Liver proteome of MIDY diabetic pigs compared with wild-type littermates

MIDY pigs carry a mutant insulin gene whose misfolded product accumulates in pancreatic beta cells. This leads to beta-cell failure and permanent insulin-deficient diabetes with chronic hyperglycemia. Livers from two-year-old female MIDY pigs were compared with those of wild-type female littermates to see how long-term insulin deficiency reshapes hepatic metabolism.

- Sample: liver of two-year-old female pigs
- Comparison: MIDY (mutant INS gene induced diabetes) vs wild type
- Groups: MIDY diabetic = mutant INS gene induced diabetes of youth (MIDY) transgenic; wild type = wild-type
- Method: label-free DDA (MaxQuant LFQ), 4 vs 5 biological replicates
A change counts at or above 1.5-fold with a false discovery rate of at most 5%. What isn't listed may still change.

Of 1500 proteins tested, 24 were higher and 27 lower in “MIDY diabetic” than in “wild type”.

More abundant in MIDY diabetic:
- Hydroxymethylglutaryl-CoA synthase, mitochondrial (HMGCS2) | 6.2-fold
- Creatine kinase B-type (CKB) | 3.2-fold
- serine--pyruvate aminotransferase (XP_003133882) | 2.2-fold
- bile salt sulfotransferase (NP_001032227) | 2.1-fold
- L-lactate dehydrogenase B chain (LDHB) | 2.1-fold
- Glycine N-methyltransferase (GNMT) | 2-fold
- Phosphoenolpyruvate carboxykinase, cytosolic [GTP] (PCK1) | 2-fold
- ribokinase (NP_001302705) | 1.9-fold
- XP_003123372 | 1.9-fold
- ATP synthase-coupling factor 6, mitochondrial (XP_020927108) | 1.9-fold
- acyl-coenzyme A synthetase ACSM2B, mitochondrial isoform X2 (XP_003124609) | 1.9-fold
- Vitronectin (VTN) | 1.8-fold
- splicing factor U2AF 65 kDa subunit (NP_001302733) | 1.8-fold
- reticulon-3 (XP_020938562) | 1.8-fold
- heat shock protein 75 kDa, mitochondrial (NP_001230874) | 1.8-fold
- Arginase-1 (ARG1) | 1.8-fold
- pyruvate dehydrogenase E1 component subunit beta, mitochondrial (NP_001231327) | 1.7-fold
- LDLR chaperone MESD (XP_001928898) | 1.7-fold
- heterogeneous nuclear ribonucleoproteins C1/C2 isoform X4 (XP_020953924) | 1.6-fold
- endoplasmic reticulum resident protein 44 precursor (NP_001131101) | 1.6-fold
- homogentisate 1,2-dioxygenase (XP_003361929) | 1.6-fold
- mitochondrial import inner membrane translocase subunit Tim8 A (XP_003135287) | 1.6-fold
- cytochrome b-c1 complex subunit Rieske, mitochondrial (XP_003127050) | 1.6-fold
- isocitrate dehydrogenase (XP_013839887) | 1.5-fold

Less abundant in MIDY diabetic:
- protein S100-A8 (NP_001153743) | 4.4-fold
- plastin-1 (XP_020925236) | 3.7-fold
- surfeit locus protein 4 (XP_020926787) | 3.5-fold
- peroxisomal 2,4-dienoyl-CoA reductase isoform X1 (XP_003354699) | 2.9-fold
- ATP synthase F(0) complex subunit B1, mitochondrial (XP_003355292) | 2.5-fold
- Mannose-binding protein A (MBL1) | 2.1-fold
- Junction plakoglobin (Jup) | 2.1-fold
- Proteasome activator complex subunit 2 (PSME2) | 2-fold
- Serine/threonine-protein phosphatase 2A 65 kDa regulatory subunit A alpha isoform (PPP2R1A) | 2-fold
- GMP reductase 1 isoform X2 (XP_001929155) | 2-fold
- solute carrier organic anion transporter family member 1B3 isoform X3 (XP_020946750) | 2-fold
- serpin H1 precursor (NP_001231061) | 2-fold
- peptidyl-prolyl cis-trans isomerase FKBP1A (NP_001033089) | 2-fold
- nuclear mitotic apparatus protein 1 isoform X2 (XP_020918085) | 1.9-fold
- transaldolase (NP_001231864) | 1.7-fold
- histone H2B type 1 (XP_020955500) | 1.7-fold
- small nuclear ribonucleoprotein Sm D1 isoform X2 (XP_020951826) | 1.6-fold
- PCTP-like protein isoform X2 (XP_020957670) | 1.6-fold
- GMP reductase 2 isoform X2 (XP_020954871) | 1.6-fold
- plastin-2 (XP_005668474) | 1.6-fold
- 26S protease regulatory subunit 6B (XP_020950042) | 1.6-fold
- glutamine--fructose-6-phosphate aminotransferase (XP_005662547) | 1.6-fold
- transmembrane protein 205 isoform X2 (XP_003123223) | 1.5-fold
- actin-related protein 2/3 complex subunit 2 (NP_001177168) | 1.5-fold
- UDP-glucose:glycoprotein glucosyltransferase 1 isoform X2 (XP_020931601) | 1.5-fold

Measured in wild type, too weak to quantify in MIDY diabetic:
- Alpha-crystallin B chain (CRYAB) | 4/5 replicates
- ras suppressor protein 1 isoform X3 (XP_020920488) | 5/5 replicates

Mitochondrial HMG-CoA synthase, the rate-setting enzyme of ketone body production, shows the largest rise, and cytosolic phosphoenolpyruvate carboxykinase of gluconeogenesis is also higher. Both are changes expected when insulin no longer suppresses these pathways. Arginase-1 and serine-pyruvate aminotransferase rise as well, which fits increased amino acid catabolism, and glycine N-methyltransferase is also higher.